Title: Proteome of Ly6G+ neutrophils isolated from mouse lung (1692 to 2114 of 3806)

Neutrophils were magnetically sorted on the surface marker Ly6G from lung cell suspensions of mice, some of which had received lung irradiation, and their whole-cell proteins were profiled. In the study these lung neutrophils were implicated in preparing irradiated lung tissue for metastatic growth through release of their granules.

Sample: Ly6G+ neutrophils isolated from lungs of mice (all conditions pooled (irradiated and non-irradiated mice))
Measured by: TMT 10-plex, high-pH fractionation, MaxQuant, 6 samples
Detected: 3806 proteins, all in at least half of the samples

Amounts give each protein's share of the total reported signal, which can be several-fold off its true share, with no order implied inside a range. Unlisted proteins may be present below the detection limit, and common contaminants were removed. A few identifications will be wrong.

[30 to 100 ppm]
gene	accession	protein_name
Abce1	P61222	ATP-binding cassette sub-family E member 1
Abhd12	Q99LR1	Lysophosphatidylserine lipase ABHD12
Acaca	Q5SWU9	Acetyl-CoA carboxylase 1
Acadsb	Q9DBL1	Short/branched chain specific acyl-CoA dehydrogenase, mitochondrial
Aco1	P28271	Cytoplasmic aconitate hydratase
Acy1	Q99JW2	Aminoacylase-1
Adam10	O35598	Disintegrin and metalloproteinase domain-containing protein 10
Adam17	Q9Z0F8	Disintegrin and metalloproteinase domain-containing protein 17
Adam8	Q05910	Disintegrin and metalloproteinase domain-containing protein 8
Adap1	E9PY16	ArfGAP with dual PH domains 1
Adh1	P00329	Alcohol dehydrogenase 1
Afdn	Q9QZQ1	Afadin
Agpat2	Q8K3K7	1-acyl-sn-glycerol-3-phosphate acyltransferase beta
Ahctf1	Q8CJF7	Protein ELYS
Akap12	Q9WTQ5	A-kinase anchor protein 12
Akap8	Q9DBR0	A-kinase anchor protein 8
Akr1b8	P45377	Aldose reductase-related protein 2
Aldh7a1	Q9DBF1	Alpha-aminoadipic semialdehyde dehydrogenase
Amdhd2	Q8JZV7	N-acetylglucosamine-6-phosphate deacetylase
Ano6	Q6P9J9	Anoctamin-6
Anp32e	P97822	Acidic leucine-rich nuclear phosphoprotein 32 family member E
Aoc3	O70423	Amine oxidase [copper-containing] 3
Ap3s1	Q9DCR2	AP-3 complex subunit sigma-1
Apex1	P28352	DNA repair nuclease/redox regulator APEX1
Appl1	Q8K3H0	DCC-interacting protein 13-alpha
Arf4	P61750	ADP-ribosylation factor 4
Arfgap1	Q9EPJ9	ADP-ribosylation factor GTPase-activating protein 1
Arfgap2	Q99K28	ADP-ribosylation factor GTPase-activating protein 2
Arfip1	G5E8V9	Arfaptin-1
Arhgap30	Q640N3	Rho GTPase-activating protein 30
Arid1a	A2BH40	AT-rich interactive domain-containing protein 1A
Arih1	Q9Z1K5	E3 ubiquitin-protein ligase ARIH1
Arl6ip1	Q9JKW0	ADP-ribosylation factor-like protein 6-interacting protein 1
Arpc1a	Q9R0Q6	Actin-related protein 2/3 complex subunit 1A
Asl	Q91YI0	Argininosuccinate lyase
Aspscr1	Q8VBT9	Tether containing UBX domain for GLUT4
Asrgl1	Q8C0M9	Isoaspartyl peptidase/L-asparaginase
Ate1	Q9Z2A5	Arginyl-tRNA--protein transferase 1
Atox1	O08997	Copper transport protein ATOX1
Atp11b	Q6DFW5	Phospholipid-transporting ATPase IF
Atp1b1	P14094	Sodium/potassium-transporting ATPase subunit beta-1
Atp1b3	P97370	Sodium/potassium-transporting ATPase subunit beta-3
Atp2b1	G5E829	Plasma membrane calcium-transporting ATPase 1
Atp6v1d	P57746	V-type proton ATPase subunit D
Atp6v1g1	Q9CR51	V-type proton ATPase subunit G 1
Atxn10	P28658	Ataxin-10
Atxn2l	Q7TQH0	Ataxin-2-like protein
Bag6	Q9Z1R2	Large proline-rich protein BAG6
Bcam	Q9R069	Basal cell adhesion molecule
Bles03	Q8VD62	UPF0696 protein C11orf68 homolog
Bmx	P97504	Cytoplasmic tyrosine-protein kinase BMX
Bpnt1	Q9Z0S1	3'(2'),5'-bisphosphate nucleotidase 1
Brix1	Q9DCA5	Ribosome biogenesis protein BRX1 homolog
Bsg	P18572	Basigin
Bst1	Q64277	ADP-ribosyl cyclase/cyclic ADP-ribose hydrolase 2
Btf3	Q64152	Transcription factor BTF3
Cald1	Q8VCQ8	Caldesmon 1
Cars1	Q9ER72	Cysteine--tRNA ligase, cytoplasmic
Casp8	O89110	Caspase-8
Cavin3	Q91VJ2	Caveolae-associated protein 3
Cbr1	P48758	Carbonyl reductase [NADPH] 1
Cc2d1b	Q8BRN9	Coiled-coil and C2 domain-containing protein 1B
Ccdc47	Q9D024	PAT complex subunit CCDC47
Cd34	Q64314	Hematopoietic progenitor cell antigen CD34
Cd47	Q61735	Leukocyte surface antigen CD47
Cdc42bpb	Q7TT50	Serine/threonine-protein kinase MRCK beta
Cdc42se1	Q8BHL7	CDC42 small effector protein 1
Cdc5l	Q6A068	Cell division cycle 5-like protein
Cdh5	P55284	Cadherin-5
Cdk11b	P24788	Cyclin-dependent kinase 11B
Cdkn2aip	Q8BI72	CDKN2A-interacting protein
Cebpb	P28033	CCAAT/enhancer-binding protein beta
Cenpv	Q9CXS4	Centromere protein V
Cept1	Q8BGS7	Choline/ethanolaminephosphotransferase 1
Cert1	Q9EQG9	Ceramide transfer protein
Ces2e	Q8BK48	Pyrethroid hydrolase Ces2e
Cfdp1	O88271	Craniofacial development protein 1
Cherp	Q8CGZ0	Calcium homeostasis endoplasmic reticulum protein
Chia	Q91XA9	Acidic mammalian chitinase
Chmp1a	Q921W0	Charged multivesicular body protein 1a
Ciapin1	Q8WTY4	Anamorsin
Ckb	Q04447	Creatine kinase B-type
Clic4	Q9QYB1	Chloride intracellular channel protein 4
Cnn3	Q9DAW9	Calponin-3
Cnpy3	Q9DAU1	Protein canopy homolog 3
Col4a2	P08122	Collagen alpha-2(IV) chain
Copg1	Q9QZE5	Coatomer subunit gamma-1
Cops2	P61202	COP9 signalosome complex subunit 2
Coro2a	Q8C0P5	Coronin-2A
Cpsf1	Q9EPU4	Cleavage and polyadenylation specificity factor subunit 1
Cpsf3	Q9QXK7	Cleavage and polyadenylation specificity factor subunit 3
Cpsf6	Q6NVF9	Cleavage and polyadenylation specificity factor subunit 6
Creld2	Q9CYA0	Protein disulfide isomerase Creld2
Crkl	P47941	Crk-like protein
Crnkl1	P63154	Crooked neck-like protein 1
Crot	Q9DC50	Peroxisomal carnitine O-octanoyltransferase
Cryl1	Q99KP3	Lambda-crystallin homolog
Csnk1a1	Q8BK63	Casein kinase I isoform alpha
Csnk2a1	Q60737	Casein kinase II subunit alpha
Cstf2	Q8BIQ5	Cleavage stimulation factor subunit 2
Ctbs	Q8R242	Di-N-acetylchitobiase
Ctnnb1	Q02248	Catenin beta-1
Cul1	Q9WTX6	Cullin-1
Cul3	Q9JLV5	Cullin-3
Cwc15	Q9JHS9	Spliceosome-associated protein CWC15 homolog
Cyb5b	Q9CQX2	Cytochrome b5 type B
Cyp2b10	P12791	Cytochrome P450 2B10
Cyth4	Q80YW0	Cytohesin-4
D8Ertd738e	Q8R1F0	Leydig cell tumor 10 kDa protein homolog
Daam1	Q8BPM0	Disheveled-associated activator of morphogenesis 1
Dazap1	Q9JII5	DAZ-associated protein 1
Dctn3	Q9Z0Y1	Dynactin subunit 3
Dctn4	Q8CBY8	Dynactin subunit 4
Dera	Q91YP3	Deoxyribose-phosphate aldolase
Dhrs4	Q99LB2	Dehydrogenase/reductase SDR family member 4
Dhrs9	Q58NB6	Dehydrogenase/reductase SDR family member 9
Dkc1	Q9ESX5	H/ACA ribonucleoprotein complex subunit DKC1
Dnaja2	Q9QYJ0	DnaJ homolog subfamily A member 2
Dnajc3	Q91YW3	DnaJ homolog subfamily C member 3
Dnpep	Q9Z2W0	Aspartyl aminopeptidase
Dpm1	O70152	Dolichol-phosphate mannosyltransferase subunit 1
Drg2	Q9QXB9	Developmentally-regulated GTP-binding protein 2
Dynlrb1	P62627	Dynein light chain roadblock-type 1
Ecpas	Q6PDI5	Proteasome adapter and scaffold protein ECM29
Eif3d	O70194	Eukaryotic translation initiation factor 3 subunit D
Eif3f	Q9DCH4	Eukaryotic translation initiation factor 3 subunit F
Eif4h	Q9WUK2	Eukaryotic translation initiation factor 4H
Eif6	O55135	Eukaryotic translation initiation factor 6
Emb	P21995	Embigin
Emc8	O70378	ER membrane protein complex subunit 8
Eno3	P21550	Beta-enolase
Esam	Q925F2	Endothelial cell-selective adhesion molecule
Ethe1	Q9DCM0	Persulfide dioxygenase ETHE1, mitochondrial
Exoc7	O35250	Exocyst complex component 7
Exoc8	Q6PGF7	Exocyst complex component 8
Fam98b	Q80VD1	Protein FAM98B
Fbp1	Q9QXD6	Fructose-1,6-bisphosphatase 1
Fcgrt	Q61559	IgG receptor FcRn large subunit p51
Fga	E9PV24	Fibrinogen alpha chain
Fhl3	Q9R059	Four and a half LIM domains protein 3
Fhod1	Q6P9Q4	FH1/FH2 domain-containing protein 1
Fkbp8	O35465	Peptidyl-prolyl cis-trans isomerase FKBP8
Fmnl2	A2APV2	Formin-like protein 2
Fn1	P11276	Fibronectin
Fnta	Q61239	Protein farnesyltransferase/geranylgeranyltransferase type-1 subunit alpha
Fscn1	Q61553	Fascin
Fuca1	Q99LJ1	Tissue alpha-L-fucosidase
Gabarap	Q9DCD6	Gamma-aminobutyric acid receptor-associated protein
Galk1	Q9R0N0	Galactokinase
Gapvd1	Q6PAR5	GTPase-activating protein and VPS9 domain-containing protein 1
Gatad2a	Q8CHY6	Transcriptional repressor p66 alpha
Gbp2	Q9Z0E6	Guanylate-binding protein 2
Gclm	O09172	Glutamate--cysteine ligase regulatory subunit
Get3	O54984	ATPase GET3
Glul	P15105	Glutamine synthetase
Gmppa	Q922H4	Mannose-1-phosphate guanylyltransferase regulatory subunit alpha
Gmppb	Q8BTZ7	Mannose-1-phosphate guanylyltransferase catalytic subunit beta
Gmpr2	Q99L27	GMP reductase 2
Gnai3	Q9DC51	Guanine nucleotide-binding protein G(i) subunit alpha-3
Gnao1	P18872	Guanine nucleotide-binding protein G(o) subunit alpha
Golga5	Q9QYE6	Golgin subfamily A member 5
Gps1	Q99LD4	COP9 signalosome complex subunit 1
Grhpr	Q91Z53	Glyoxylate reductase/hydroxypyruvate reductase
Grpel1	Q99LP6	GrpE protein homolog 1, mitochondrial
Gusb	P12265	Beta-glucuronidase
Hagh	Q99KB8	Hydroxyacylglutathione hydrolase, mitochondrial
Hnmt	Q91VF2	Histamine N-methyltransferase
Hnrnpdl	Q9Z130	Heterogeneous nuclear ribonucleoprotein D-like
Hsdl2	Q2TPA8	Hydroxysteroid dehydrogenase-like protein 2
Hspa1a/Hspa1b	Q61696	Heat shock 70 kDa protein 1A
Hvcn1	Q3U2S8	Voltage-gated hydrogen channel 1
Ighg1	P01868	Ig gamma-1 chain C region secreted form
Ikzf1	Q03267	DNA-binding protein Ikaros
Il1b	P10749	Interleukin-1 beta
Il1rn	P25085	Interleukin-1 receptor antagonist protein
Ilf2	Q9CXY6	Interleukin enhancer-binding factor 2
Impa2	Q91UZ5	Inositol monophosphatase 2
Inpp5b	Q8K337	Type II inositol 1,4,5-trisphosphate 5-phosphatase
Ipcef1	Q5DU31	Interactor protein for cytohesin exchange factors 1
Isyna1	Q9JHU9	Inositol-3-phosphate synthase 1
Itga3	Q62470	Integrin alpha-3
Itga8	A2ARA8	Integrin alpha-8
Jak1	P52332	Tyrosine-protein kinase JAK1
Kctd12b	Q8C7J6	Potassium channel tetramerisation domain containing 12b
Khdrbs1	Q60749	KH domain-containing, RNA-binding, signal transduction-associated protein 1
Kif13b	E9Q4K7	Kinesin-like protein
Kif2a	P28740	Kinesin-like protein KIF2A
Klra17	Q6IVG2	Lectin-like transmembrane protein
Lamp1	P11438	Lysosome-associated membrane glycoprotein 1
Letm1	Q9Z2I0	Mitochondrial proton/calcium exchanger protein
Lig1	P37913	DNA ligase 1
Lipa	Q9Z0M5	Lysosomal acid lipase/cholesteryl ester hydrolase
Lrpprc	Q6PB66	Leucine-rich PPR motif-containing protein, mitochondrial
Lrrfip2	Q91WK0	Leucine-rich repeat flightless-interacting protein 2
Lrrk2	Q5S006	Leucine-rich repeat serine/threonine-protein kinase 2
Lsm2	O35900	U6 snRNA-associated Sm-like protein LSm2
Lsm4	Q9QXA5	U6 snRNA-associated Sm-like protein LSm4
Lsm6	P62313	U6 snRNA-associated Sm-like protein LSm6
Ltb4r	O88855	Leukotriene B4 receptor 1
Lxn	P70202	Latexin
Mafg	O54790	Transcription factor MafG
Man2c1	Q91W89	Alpha-mannosidase 2C1
Manba	Q8K2I4	Beta-mannosidase
Map2k3	O09110	Dual specificity mitogen-activated protein kinase kinase 3
Map4k4	B7ZNR9	Mitogen-activated protein kinase kinase kinase kinase 4
Map7d1	A2AJI0	MAP7 domain-containing protein 1
Mccc1	Q99MR8	Methylcrotonoyl-CoA carboxylase subunit alpha, mitochondrial
Mcts1	Q9DB27	Malignant T-cell-amplified sequence 1
Mesd	Q9ERE7	LRP chaperone MESD
Mme	Q61391	Neprilysin
Mmp25	Q3U435	Matrix metalloproteinase-25
Mmut	P16332	Methylmalonyl-CoA mutase, mitochondrial
Mprip	P97434	Myosin phosphatase Rho-interacting protein
Mtdh	Q80WJ7	Protein LYRIC
Myl3	P09542	Myosin light chain 3
Myo6	Q64331	Unconventional myosin-VI
Naxd	Q9CZ42	ATP-dependent (S)-NAD(P)H-hydrate dehydratase
Ncstn	P57716	Nicastrin
Ndufa10	Q99LC3	NADH dehydrogenase [ubiquinone] 1 alpha subcomplex subunit 10, mitochondrial
Ndufb1	P0DN34	NADH dehydrogenase [ubiquinone] 1 beta subcomplex subunit 1
Ndufs6	P52503	NADH dehydrogenase [ubiquinone] iron-sulfur protein 6, mitochondrial
Ndufv2	Q9D6J6	NADH dehydrogenase [ubiquinone] flavoprotein 2, mitochondrial
Nebl	Q9DC07	LIM zinc-binding domain-containing Nebulette
Nfya	P23708	Nuclear transcription factor Y subunit alpha
Nhsl2	B1AXH1	NHS-like protein 2
Nipbl	Q6KCD5	Nipped-B-like protein
Nln	Q91YP2	Neurolysin, mitochondrial
Nmi	O35309	N-myc-interactor
Npc1	O35604	NPC intracellular cholesterol transporter 1
Nrm	Q8VC65	Nurim
Nt5e	Q61503	5'-nucleotidase
Nub1	P54729	NEDD8 ultimate buster 1
Nup107	Q8BH74	Nuclear pore complex protein Nup107
Nup160	Q9Z0W3	Nuclear pore complex protein Nup160
Nup205	B9EJ54	Nucleoporin 205
Nup35	Q8R4R6	Nucleoporin NUP35
Nup58	Q8R332	Nucleoporin p58/p45
Odf2	A3KGV1	Outer dense fiber protein 2
Ogt	Q8CGY8	UDP-N-acetylglucosamine--peptide N-acetylglucosaminyltransferase 110 kDa subunit
Orm1	Q60590	Alpha-1-acid glycoprotein 1
Osbp	Q3B7Z2	Oxysterol-binding protein 1
Osbpl9	A2A8Z1	Oxysterol-binding protein-related protein 9
Parp1	P11103	Poly [ADP-ribose] polymerase 1
Parvg	Q9ERD8	Gamma-parvin
Pbxip1	Q3TVI8	Pre-B-cell leukemia transcription factor-interacting protein 1
Pcbd2/Pcbd1	Q9CZL5	Pterin-4-alpha-carbinolamine dehydratase 2
Pck2	Q8BH04	Phosphoenolpyruvate carboxykinase [GTP], mitochondrial
Pdhx	Q8BKZ9	Pyruvate dehydrogenase protein X component, mitochondrial
Pdzd8	B9EJ80	PDZ domain-containing protein 8
Pea15	Q62048	Astrocytic phosphoprotein PEA-15
Pfdn2	O70591	Prefoldin subunit 2
Pfdn6	Q03958	Prefoldin subunit 6
Pgm3	Q9CYR6	Phosphoacetylglucosamine mutase
Phospho1	Q8R2H9	Phosphoethanolamine/phosphocholine phosphatase
Pi4ka	E9Q3L2	Phosphatidylinositol 4-kinase alpha
Pla2g4a	P47713	Cytosolic phospholipase A2
Plekha2	Q9ERS5	Pleckstrin homology domain-containing family A member 2
Plekhf2	Q91WB4	Pleckstrin homology domain-containing family F member 2
Plgrkt	Q9D3P8	Plasminogen receptor (KT)
Plin2	P43883	Perilipin-2
Plod3	Q9R0E1	Multifunctional procollagen lysine hydroxylase and glycosyltransferase LH3
Pls3	Q99K51	Plastin-3
Plscr1	Q9JJ00	Phospholipid scramblase 1
Poldip3	Q8BG81	Polymerase delta-interacting protein 3
Polr2g	P62488	DNA-directed RNA polymerase II subunit RPB7
Ppbp	Q9EQI5	Chemokine subfamily B Cys-X-Cys
Ppcs	Q8VDG5	Phosphopantothenate--cysteine ligase
Ppif	Q99KR7	Peptidyl-prolyl cis-trans isomerase F, mitochondrial
Ppil1	Q9D0W5	Peptidyl-prolyl cis-trans isomerase-like 1
Ppm1a	P49443	Protein phosphatase 1A
Ppp2r5d	Q99PC9	Serine/threonine-protein phosphatase 2A 56 kDa regulatory subunit
Preb	Q9WUQ2	Guanine nucleotide-exchange factor SEC12
Prg3	Q9JL95	Proteoglycan 3
Prkab1	Q9R078	5'-AMP-activated protein kinase subunit beta-1
Prmt5	Q8CIG8	Protein arginine N-methyltransferase 5
Prpsap1	Q9D0M1	Phosphoribosyl pyrophosphate synthase-associated protein 1
Prpsap2	Q8R574	Phosphoribosyl pyrophosphate synthase-associated protein 2
Psmd9	Q9CR00	26S proteasome non-ATPase regulatory subunit 9
Psme3	P61290	Proteasome activator complex subunit 3
Pspc1	Q8R326	Paraspeckle component 1
Ptgis	O35074	Prostacyclin synthase
Ptpn7	Q8BUM3	Tyrosine-protein phosphatase non-receptor type 7
Pwp1	Q99LL5	Periodic tryptophan protein 1 homolog
Pycr3	Q9DCC4	Pyrroline-5-carboxylate reductase 3
Q91V76	Q91V76	Ester hydrolase C11orf54 homolog
QNG1	G3X8U3	Queuosine 5'-phosphate N-glycosylase/hydrolase
Rab21	P35282	Ras-related protein Rab-21
Rab35	Q6PHN9	Ras-related protein Rab-35
Rab4b	Q91ZR1	Ras-related protein Rab-4B
Ranbp3	Q9CT10	Ran-binding protein 3
Rasa3	Q60790	Ras GTPase-activating protein 3
Rasip1	Q3U0S6	Ras-interacting protein 1
Raver1	Q9CW46	Ribonucleoprotein PTB-binding 1
Rbbp4	Q60972	Histone-binding protein RBBP4
Rbm10	Q99KG3	RNA-binding protein 10
Rcn1	Q05186	Reticulocalbin-1
Reep5	Q60870	Receptor expression-enhancing protein 5
Rela	Q04207	Transcription factor p65
Reps1	O54916	RalBP1-associated Eps domain-containing protein 1
Rer1	Q9CQU3	Protein RER1
Rgs14	P97492	Regulator of G-protein signaling 14
Rgs18	Q99PG4	Regulator of G-protein signaling 18
Ripk1	Q60855	Receptor-interacting serine/threonine-protein kinase 1
Rnaseh2a	Q9CWY8	Ribonuclease H2 subunit A
Rnmt	Q9D0L8	mRNA cap guanine-N(7) methyltransferase
Rp2	Q9EPK2	Protein XRP2
Rpa3	Q9CQ71	Replication protein A 14 kDa subunit
Rpe	Q8VEE0	Ribulose-phosphate 3-epimerase
Rpl10/Rpl10l	Q6ZWV3	Large ribosomal subunit protein uL16
Rpl13a	P19253	Large ribosomal subunit protein uL13
Rpl23	P62830	Large ribosomal subunit protein uL14
Rpl31	P62900	Large ribosomal subunit protein eL31
Rpl35	Q6ZWV7	Large ribosomal subunit protein uL29
Rpl36	P47964	Large ribosomal subunit protein eL36
Rprd1b	Q9CSU0	Regulation of nuclear pre-mRNA domain-containing protein 1B
Rps26	P62855	Small ribosomal subunit protein eS26
Rps27	Q6ZWU9	Small ribosomal subunit protein eS27
Rps27a	P62983	Ubiquitin-ribosomal protein eS31 fusion protein
Rps6ka5	Q8C050	Ribosomal protein S6 kinase alpha-5
Rragc/Rragd	Q99K70	Ras-related GTP-binding protein C
Rsl1d1	Q8BVY0	Ribosomal L1 domain-containing protein 1
Rtn3	Q9ES97	Reticulon-3
Rtn4	Q99P72	Reticulon-4
Sart3	Q9JLI8	Spliceosome associated factor 3, U4/U6 recycling protein
Sash3	Q8K352	SAM and SH3 domain-containing protein 3
Scamp2	Q9ERN0	Secretory carrier-associated membrane protein 2
Scarb2	O35114	Lysosome membrane protein 2
Scn7a	B1AYL1	Sodium channel protein type 7 subunit alpha
Scpep1	Q920A5	Retinoid-inducible serine carboxypeptidase
Sec16a	E9QAT4	Protein transport protein Sec16A
Sec23b	Q9D662	Protein transport protein Sec23B
Sec61a1/Sec61a2	P61620	Protein transport protein Sec61 subunit alpha isoform 1
Selenoh	Q3UQA7	Selenoprotein H
Sephs1	Q8BH69	Selenide, water dikinase 1
Sephs2	P97364	Selenide, water dikinase 2
Serf2	P84102	Small EDRK-rich factor 2
Serpinb6b	O08804	NK13
Sftpa1	P35242	Pulmonary surfactant-associated protein A
Sfxn1	Q99JR1	Sideroflexin-1
Sh3glb2	Q8R3V5	Endophilin-B2
Shoc2	O88520	Leucine-rich repeat protein SHOC-2
Sirpa	P97797	Tyrosine-protein phosphatase non-receptor type substrate 1
Slc25a20	Q9Z2Z6	Mitochondrial carnitine/acylcarnitine carrier protein
Slc28a2	O88627	Sodium/nucleoside cotransporter 2
Slc44a2	Q8BY89	Choline transporter-like protein 2
Slc4a2	P13808	Anion exchange protein 2
Slco2a1	Q9EPT5	Solute carrier organic anion transporter family member 2A1
Smarcd2	Q99JR8	SWI/SNF-related matrix-associated actin-dependent regulator of chromatin subfamily D member 2
Snrpc	Q62241	U1 small nuclear ribonucleoprotein C
Spag9	Q58A65	C-Jun-amino-terminal kinase-interacting protein 4
Spr	Q64105	Sepiapterin reductase
Srrm1	Q52KI8	Serine/arginine repetitive matrix protein 1
Srsf2	Q62093	Serine/arginine-rich splicing factor 2
Srsf5	O35326	Serine/arginine-rich splicing factor 5
Ssr3	Q9DCF9	Translocon-associated protein subunit gamma
Stk26	Q99JT2	Serine/threonine-protein kinase 26
Stoml2	Q99JB2	Stomatin-like protein 2, mitochondrial
Strip1	Q8C079	Striatin-interacting protein 1
Stt3b	Q3TDQ1	Dolichyl-diphosphooligosaccharide--protein glycosyltransferase subunit STT3B
Stx12	Q9ER00	Syntaxin-12
Stx3	Q64704	Syntaxin-3
Stx4	P70452	Syntaxin-4
Stx8	O88983	Syntaxin-8
Sun1	Q9D666	SUN domain-containing protein 1
Supt5h	O55201	Transcription elongation factor SPT5
Syap1	Q9D5V6	Synapse-associated protein 1
Taf4	E9QAP7	TATA-box binding protein associated factor 4
Tapbpl	Q8VD31	Tapasin-related protein
Tatdn1	Q6P8M1	Deoxyribonuclease TATDN1
Tbc1d15	Q9CXF4	TBC1 domain family member 15
Tbc1d23	Q8K0F1	TBC1 domain family member 23
Tbcd	Q8BYA0	Tubulin-specific chaperone D
Tgfb1i1	Q62219	Transforming growth factor beta-1-induced transcript 1 protein
Tgfbi	P82198	Transforming growth factor-beta-induced protein ig-h3
Thumpd1	Q99J36	THUMP domain-containing protein 1
Timm44	O35857	Mitochondrial import inner membrane translocase subunit TIM44
Timp2	P25785	Metalloproteinase inhibitor 2
Tkfc	Q8VC30	Triokinase/FMN cyclase
Tle3	Q08122	Transducin-like enhancer protein 3
Tma7	Q8K003	Translation machinery-associated protein 7
Tmcc1	Q69ZZ6	Transmembrane and coiled-coil domains protein 1
Tmco1	Q921L3	Calcium load-activated calcium channel
Tmed4	Q8R1V4	Transmembrane emp24 domain-containing protein 4
Tmed7	D3YZZ5	Transmembrane emp24 domain-containing protein 7
Tmem165	P52875	Putative divalent cation/proton antiporter TMEM165
Tmem205	Q91XE8	Transmembrane protein 205
Tmem30a	Q8VEK0	Cell cycle control protein 50A
Tmx4	Q8C0L0	Thioredoxin-related transmembrane protein 4
Tnnc1	P19123	Troponin C, slow skeletal and cardiac muscles
Tom1	O88746	Target of Myb1 membrane trafficking protein
Tpd52l2	Q9CYZ2	Tumor protein D54
Trappc8	Q8BJI6	TPPC8 first Ig-like domain-containing protein
Trappc9	Q3U0M1	Trafficking protein particle complex subunit 9
Trim25	Q61510	E3 ubiquitin/ISG15 ligase TRIM25
Trip12	G5E870	E3 ubiquitin-protein ligase TRIP12
Tsn	Q62348	Translin
Ttr	P07309	Transthyretin
Txnrd2	Q9JLT4	Thioredoxin reductase 2, mitochondrial
Uba7	Q9DBK7	Ubiquitin-like modifier-activating enzyme 7
Ube2v2	Q9D2M8	Ubiquitin-conjugating enzyme E2 variant 2
Ubqln1	Q8R317	Ubiquilin-1
Ubtf	P25976	Nucleolar transcription factor 1
Ufd1	P70362	Ubiquitin recognition factor in ER-associated degradation protein 1
Ufl1	Q8CCJ3	E3 UFM1-protein ligase 1
Ufm1	P61961	Ubiquitin-fold modifier 1
Ugdh	O70475	UDP-glucose 6-dehydrogenase
Upp1	P52624	Uridine phosphorylase 1
Uqcr10	Q8R1I1	Cytochrome b-c1 complex subunit 9
Uqcrfs1	Q9CR68	Cytochrome b-c1 complex subunit Rieske, mitochondrial
Usp4	P35123	Ubiquitin carboxyl-terminal hydrolase 4
Vac14	Q80WQ2	Protein VAC14 homolog
Vps13c	Q8BX70	Intermembrane lipid transfer protein VPS13C
Vps33a	Q9D2N9	Vacuolar protein sorting-associated protein 33A
Vps52	Q8C754	Vacuolar protein sorting-associated protein 52 homolog
Wbp11	Q923D5	WW domain-binding protein 11
Wipi1	Q8R3E3	WD repeat domain phosphoinositide-interacting protein 1
Wls	Q6DID7	Protein wntless homolog
Xpnpep1	Q6P1B1	Xaa-Pro aminopeptidase 1
Zcchc8	Q9CYA6	Zinc finger CCHC domain-containing protein 8
Zfand2b	Q91X58	AN1-type zinc finger protein 2B
Znf512	Q69Z99	Zinc finger protein 512
Znf638	Q61464	Zinc finger protein 638
Zranb2	Q9R020	Zinc finger Ran-binding domain-containing protein 2